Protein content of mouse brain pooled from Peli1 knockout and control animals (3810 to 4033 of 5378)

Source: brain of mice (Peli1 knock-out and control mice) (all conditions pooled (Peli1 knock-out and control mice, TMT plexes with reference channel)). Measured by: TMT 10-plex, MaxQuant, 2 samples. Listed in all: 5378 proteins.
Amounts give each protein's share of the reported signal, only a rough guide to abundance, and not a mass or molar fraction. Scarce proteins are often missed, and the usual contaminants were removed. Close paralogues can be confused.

Rims3 (Regulating synaptic membrane exocytosis protein 3): 5.2 ppm; Cdh8 (Cadherin-8): 5.2 ppm; Tmem38a (Trimeric intracellular cation channel type A): 5.2 ppm; Rps21 (Small ribosomal subunit protein eS21): 5.2 ppm; Nucb2 (Nucleobindin-2): 5.2 ppm; Rgs20 (Regulator of G-protein signaling 20): 5.2 ppm; Aida (Axin interactor, dorsalization-associated protein): 5.2 ppm; Grip1 (Glutamate receptor-interacting protein 1): 5.2 ppm; Omp (Olfactory marker protein): 5.2 ppm; Pacs2 (Phosphofurin acidic cluster sorting protein 2): 5.2 ppm; Tmeff1 (Tomoregulin-1): 5.2 ppm; Ranbp9 (Ran-binding protein 9): 5.2 ppm; Rundc3b (RUN domain-containing protein 3B): 5.2 ppm; Kcnq2 (Potassium voltage-gated channel subfamily KQT member 2): 5.2 ppm; Mta1 (Metastasis-associated protein MTA1): 5.2 ppm; Grk3 (G protein-coupled receptor kinase 3): 5.1 ppm; Tmem160 (Transmembrane protein 160): 5.1 ppm; Iah1 (Isoamyl acetate-hydrolyzing esterase 1 homolog): 5.1 ppm; Hdac1 (Histone deacetylase 1): 5.1 ppm; Slc16a7 (Monocarboxylate transporter 2): 5.1 ppm; Mycbp (c-Myc-binding protein): 5.1 ppm.
Uap1 (UDP-N-acetylhexosamine pyrophosphorylase): 5.1 ppm; Pip5k1a (Phosphatidylinositol 4-phosphate 5-kinase type-1 alpha): 5.1 ppm; Kcnab1 (Voltage-gated potassium channel subunit beta-1): 5.1 ppm; Ppp6r1 (Serine/threonine-protein phosphatase 6 regulatory subunit 1): 5.1 ppm; Cabp1 (Calcium-binding protein 1): 5.1 ppm; Sephs2 (Selenide, water dikinase 2): 5.1 ppm; Cptp (Ceramide-1-phosphate transfer protein): 5.1 ppm; Phaf1 (Phagosome assembly factor 1): 5.1 ppm; C9orf72 (Guanine nucleotide exchange factor C9orf72 homolog): 5.1 ppm; Erap1 (Endoplasmic reticulum aminopeptidase 1): 5.1 ppm; Mrpl41 (Large ribosomal subunit protein mL41): 5.1 ppm; Dyrk1a/Dyrk1b (Dual specificity tyrosine-phosphorylation-regulated kinase 1A): 5.1 ppm; Ermp1 (Endoplasmic reticulum metallopeptidase 1): 5.1 ppm; Hdac6 (Protein deacetylase HDAC6): 5.1 ppm; Ppp4r4 (Serine/threonine-protein phosphatase 4 regulatory subunit 4): 5.1 ppm; Ltbp1 (Latent-transforming growth factor beta-binding protein 1): 5.1 ppm; Hars2 (Histidine--tRNA ligase, mitochondrial): 5.1 ppm; Letmd1 (LETM1 domain-containing protein 1): 5 ppm; Ilkap (Integrin-linked kinase-associated serine/threonine phosphatase 2C): 5 ppm; Mtmr7 (Phosphatidylinositol-3-phosphate phosphatase MTMR7): 5 ppm; Chchd4 (Mitochondrial intermembrane space import and assembly protein 40): 5 ppm.
Mrps10 (Small ribosomal subunit protein uS10m): 5 ppm; Timm23 (Mitochondrial import inner membrane translocase subunit Tim23): 5 ppm; Pcbp3 (Poly(rC)-binding protein 3): 5 ppm; Dennd10 (DENN domain-containing protein 10): 5 ppm; Rem2 (GTP-binding protein REM 2): 5 ppm; Nhsl2 (NHS-like protein 2): 5 ppm; Arc (Activity-regulated cytoskeleton-associated protein): 5 ppm; Hecw1 (E3 ubiquitin-protein ligase HECW1): 5 ppm; Nup98 (Nuclear pore complex protein Nup98-Nup96): 5 ppm; Hook1 (Protein Hook homolog 1): 5 ppm; Gcc2 (GRIP and coiled-coil domain-containing protein 2): 5 ppm; Cfdp1 (Craniofacial development protein 1): 5 ppm; Tbc1d22a (TBC1 domain family member 22A): 5 ppm; Rictor (Rapamycin-insensitive companion of mTOR): 5 ppm; Slc25a44 (Solute carrier family 25 member 44): 5 ppm; Rmnd5a (E3 ubiquitin-protein ligase RMND5A): 4.9 ppm; Rbm12 (RNA-binding protein 12): 4.9 ppm; Ptdss1 (Phosphatidylserine synthase 1): 4.9 ppm; Smpd2 (Sphingomyelin phosphodiesterase 2): 4.9 ppm; Ppp2r2c (Serine/threonine-protein phosphatase 2A 55 kDa regulatory subunit B gamma isoform): 4.9 ppm; Trmt112 (Multifunctional methyltransferase subunit TRM112-like protein): 4.9 ppm.
Mvp (Major vault protein): 4.9 ppm; Mrps17 (Small ribosomal subunit protein uS17m): 4.9 ppm; Snx7 (Sorting nexin-7): 4.9 ppm; Ptp4a1 (Protein tyrosine phosphatase type IVA 1): 4.9 ppm; Elp4 (Elongator complex protein 4): 4.9 ppm; Pkn1 (Serine/threonine-protein kinase N1): 4.9 ppm; Itgb2 (Integrin beta-2): 4.9 ppm; Nek9 (Serine/threonine-protein kinase Nek9): 4.9 ppm; Fkbp15 (FK506-binding protein 15): 4.9 ppm; Daglb (Diacylglycerol lipase-beta): 4.9 ppm; Pcna (Proliferating cell nuclear antigen): 4.8 ppm; Dkk3 (Dickkopf-related protein 3): 4.8 ppm; Cnnm4 (Metal transporter CNNM4): 4.8 ppm; Abca1 (Phospholipid-transporting ATPase ABCA1): 4.8 ppm; Fads1 (Acyl-CoA (8-3)-desaturase): 4.8 ppm; Oxsm (3-oxoacyl-[acyl-carrier-protein] synthase, mitochondrial): 4.8 ppm; Cacnb1 (Voltage-dependent L-type calcium channel subunit beta-1): 4.8 ppm; Lactb2 (Endoribonuclease LACTB2): 4.8 ppm; Sdhaf2 (Succinate dehydrogenase assembly factor 2, mitochondrial): 4.8 ppm; Smpd1 (Sphingomyelin phosphodiesterase): 4.8 ppm; Coq5 (2-methoxy-6-polyprenyl-1,4-benzoquinol methylase, mitochondrial): 4.8 ppm.
Rad21 (Double-strand-break repair protein rad21 homolog): 4.8 ppm; Arsa (Arylsulfatase A): 4.8 ppm; Bzw2 (eIF5-mimic protein 1): 4.8 ppm; Mrps26 (Small ribosomal subunit protein mS26): 4.8 ppm; Phkb (Phosphorylase b kinase regulatory subunit beta): 4.8 ppm; Hmgb2 (High mobility group protein B2): 4.8 ppm; Mrpl24 (Large ribosomal subunit protein uL24m): 4.8 ppm; Mrpl44 (Large ribosomal subunit protein mL44): 4.8 ppm; Osbpl3 (Oxysterol-binding protein-related protein 3): 4.7 ppm; Mrpl58 (Large ribosomal subunit protein mL62): 4.7 ppm; Agps (Alkyldihydroxyacetonephosphate synthase, peroxisomal): 4.7 ppm; Cbl (E3 ubiquitin-protein ligase CBL): 4.7 ppm; Mmp14 (Matrix metalloproteinase-14): 4.7 ppm; Coq6 (Ubiquinone biosynthesis monooxygenase COQ6, mitochondrial): 4.7 ppm; Rab3ip (Rab-3A-interacting protein): 4.7 ppm; Wdr91 (WD repeat-containing protein 91): 4.7 ppm; Atg5 (Autophagy protein 5): 4.7 ppm; Akap9 (A-kinase anchor protein 9): 4.7 ppm; Dusp15 (Dual specificity protein phosphatase 15): 4.7 ppm; Mfsd6 (Major facilitator superfamily domain-containing protein 6): 4.7 ppm; Hspb1 (Heat shock protein beta-1): 4.7 ppm.
Nt5c3b (7-methylguanosine phosphate-specific 5'-nucleotidase): 4.7 ppm; Wrnip1 (ATPase WRNIP1): 4.7 ppm; Sec61a1 (Protein transport protein Sec61 subunit alpha isoform 1): 4.7 ppm; Etnk1 (Ethanolamine kinase 1): 4.7 ppm; Gprasp2 (G-protein coupled receptor-associated sorting protein 2): 4.7 ppm; Rab2b (Ras-related protein Rab-2B): 4.6 ppm; Tbcel (Tubulin-specific chaperone cofactor E-like protein): 4.6 ppm; Poldip2 (Polymerase delta-interacting protein 2): 4.6 ppm; Ubac1 (Ubiquitin-associated domain-containing protein 1): 4.6 ppm; Cstf2 (Cleavage stimulation factor subunit 2): 4.6 ppm; Trappc13 (Trafficking protein particle complex subunit 13): 4.6 ppm; Cstf3 (Cleavage stimulation factor subunit 3): 4.6 ppm; Cr1l (Complement component receptor 1-like protein): 4.6 ppm; Selenom (Selenoprotein M): 4.6 ppm; Lyst (Lysosomal-trafficking regulator): 4.6 ppm; Slc22a17 (Solute carrier family 22 member 17): 4.6 ppm; Tbc1d5 (TBC1 domain family member 5): 4.6 ppm; Cept1 (Choline/ethanolaminephosphotransferase 1): 4.6 ppm; Bcar1 (Breast cancer anti-estrogen resistance protein 1): 4.6 ppm; Clvs2 (Clavesin-2): 4.6 ppm; Plscr3 (Phospholipid scramblase 3): 4.6 ppm.
Ostf1 (Osteoclast-stimulating factor 1): 4.5 ppm; Pdyn (Proenkephalin-B): 4.5 ppm; Mrpl53 (Large ribosomal subunit protein mL53): 4.5 ppm; Dus3l (tRNA-dihydrouridine(47) synthase [NAD(P)(+)]-like): 4.5 ppm; Kcnj6 (G protein-activated inward rectifier potassium channel 2): 4.5 ppm; Bin2 (Bridging integrator 2): 4.5 ppm; Gopc (Golgi-associated PDZ and coiled-coil motif-containing protein): 4.5 ppm; Nptx2 (Neuronal pentraxin-2): 4.5 ppm; Qrich1 (Transcriptional regulator QRICH1): 4.5 ppm; Spast (Spastin): 4.5 ppm; Kcnip2 (A-type potassium channel modulatory protein KCNIP2): 4.5 ppm; Dr1 (Protein Dr1): 4.5 ppm; Tbc1d23 (TBC1 domain family member 23): 4.5 ppm; Tstd3 (Thiosulfate sulfurtransferase/rhodanese-like domain-containing protein 3): 4.5 ppm; Armh3 (Armadillo-like helical domain-containing protein 3): 4.5 ppm; Prpf31 (U4/U6 small nuclear ribonucleoprotein Prp31): 4.5 ppm; Spryd4 (SPRY domain-containing protein 4): 4.4 ppm; Cert1 (Ceramide transfer protein): 4.4 ppm; Usp34 (Ubiquitin carboxyl-terminal hydrolase 34): 4.4 ppm; Pcsk1 (Neuroendocrine convertase 1): 4.4 ppm; Ipcef1 (Interactor protein for cytohesin exchange factors 1): 4.4 ppm.
Plekha1 (Pleckstrin homology domain-containing family A member 1): 4.4 ppm; Ctsa (Lysosomal protective protein): 4.4 ppm; Mt1 (Metallothionein-1): 4.4 ppm; Rnf20 (E3 ubiquitin-protein ligase BRE1A): 4.4 ppm; Mtpap (Poly(A) RNA polymerase, mitochondrial): 4.4 ppm; Tars2 (Threonine--tRNA ligase, mitochondrial): 4.4 ppm; Thnsl2 (Threonine synthase-like 2): 4.4 ppm; Vps37c (Vacuolar protein sorting-associated protein 37C): 4.4 ppm; Cntn3 (Contactin-3): 4.4 ppm; Tmem263 (Transmembrane protein 263): 4.4 ppm; Ndufaf3 (NADH dehydrogenase [ubiquinone] 1 alpha subcomplex assembly factor 3): 4.4 ppm; Kdelr1 (ER lumen protein-retaining receptor 1): 4.4 ppm; Nsg1 (Neuronal vesicle trafficking-associated protein 1): 4.4 ppm; Ppcs (Phosphopantothenate--cysteine ligase): 4.4 ppm; Cavin2 (Caveolae-associated protein 2): 4.4 ppm; Ppp1r16b (Protein phosphatase 1 regulatory inhibitor subunit 16B): 4.4 ppm; Atxn3 (Ataxin-3): 4.4 ppm; Xrn2 (5'-3' exoribonuclease 2): 4.4 ppm; Gabarap (Gamma-aminobutyric acid receptor-associated protein): 4.4 ppm; Ctps2 (CTP synthase 2): 4.4 ppm; Vwa1 (von Willebrand factor A domain-containing protein 1): 4.4 ppm.
Sun2 (SUN domain-containing protein 2): 4.4 ppm; Inpp5k (Inositol polyphosphate 5-phosphatase K): 4.4 ppm; Gamt (Guanidinoacetate N-methyltransferase): 4.3 ppm; Gns (N-acetylglucosamine-6-sulfatase): 4.3 ppm; Mterf2 (Transcription termination factor 2, mitochondrial): 4.3 ppm; Snrpc (U1 small nuclear ribonucleoprotein C): 4.3 ppm; Anapc4 (Anaphase-promoting complex subunit 4): 4.3 ppm; Aamdc (Mth938 domain-containing protein): 4.3 ppm; Abhd3 (Phospholipase ABHD3): 4.3 ppm; Kif1b (Kinesin-like protein KIF1B): 4.3 ppm; Edil3 (EGF-like repeat and discoidin I-like domain-containing protein 3): 4.3 ppm; Brinp2 (BMP/retinoic acid-inducible neural-specific protein 2): 4.3 ppm; Tmcc2 (Transmembrane and coiled-coil domains protein 2): 4.3 ppm; Sphkap (A-kinase anchor protein SPHKAP): 4.3 ppm; Chrm1 (Muscarinic acetylcholine receptor M1): 4.3 ppm; Ptpn1 (Tyrosine-protein phosphatase non-receptor type 1): 4.3 ppm; Taco1 (Translational activator of cytochrome c oxidase 1): 4.3 ppm; Pik3c2a (Phosphatidylinositol 4-phosphate 3-kinase C2 domain-containing subunit alpha): 4.3 ppm; Kcna3 (Potassium voltage-gated channel subfamily A member 3): 4.3 ppm; Slitrk1 (SLIT and NTRK-like protein 1): 4.3 ppm; Pigk (GPI-anchor transamidase): 4.3 ppm.
Prkra (Interferon-inducible double-stranded RNA-dependent protein kinase activator A): 4.3 ppm; Cherp (Calcium homeostasis endoplasmic reticulum protein): 4.3 ppm; Chtop (Chromatin target of PRMT1 protein): 4.3 ppm; Paf1 (RNA polymerase II-associated factor 1 homolog): 4.3 ppm; Slc20a1 (Sodium-dependent phosphate transporter 1): 4.3 ppm; Insr (Insulin receptor): 4.2 ppm; Msto1 (Protein misato homolog 1): 4.2 ppm; Wdr20 (WD repeat-containing protein 20): 4.2 ppm; Qrsl1 (Glutamyl-tRNA(Gln) amidotransferase subunit A, mitochondrial): 4.2 ppm; Casp3 (Caspase-3): 4.2 ppm; Washc3 (WASH complex subunit 3): 4.2 ppm; Rcc1 (Regulator of chromosome condensation): 4.2 ppm; Fez1 (Fasciculation and elongation protein zeta-1): 4.2 ppm; Tdrd7 (Tudor domain-containing protein 7): 4.2 ppm; Ace (Angiotensin-converting enzyme): 4.2 ppm; Q8WUR0 (Protein C19orf12 homolog): 4.2 ppm; Nhlrc2 (NHL repeat-containing protein 2): 4.2 ppm; Cpsf2 (Cleavage and polyadenylation specificity factor subunit 2): 4.2 ppm; Sdc4 (Syndecan-4): 4.2 ppm; Smchd1 (Structural maintenance of chromosomes flexible hinge domain-containing protein 1): 4.2 ppm; Pde12 (2',5'-phosphodiesterase 12): 4.2 ppm.
Nup210 (Nuclear pore membrane glycoprotein 210): 4.2 ppm; Ate1 (Arginyl-tRNA--protein transferase 1): 4.1 ppm; Hbs1l (HBS1-like protein): 4.1 ppm; Gabra4 (Gamma-aminobutyric acid receptor subunit alpha-4): 4.1 ppm; Itga6 (Integrin alpha-6): 4.1 ppm; Mtcl1 (Microtubule cross-linking factor 1): 4.1 ppm; Pcnp (PEST proteolytic signal-containing nuclear protein): 4.1 ppm; Timm8b (Mitochondrial import inner membrane translocase subunit Tim8 B): 4.1 ppm; Tspan14 (Tetraspanin-14): 4.1 ppm; Folh1 (Glutamate carboxypeptidase 2): 4.1 ppm; Nxph1/Nxph2 (Neurexophilin-1): 4.1 ppm; Stam2 (Signal transducing adapter molecule 2): 4.1 ppm; Gspt2 (Eukaryotic peptide chain release factor GTP-binding subunit ERF3B): 4.1 ppm; Gigyf1 (GRB10-interacting GYF protein 1): 4.1 ppm.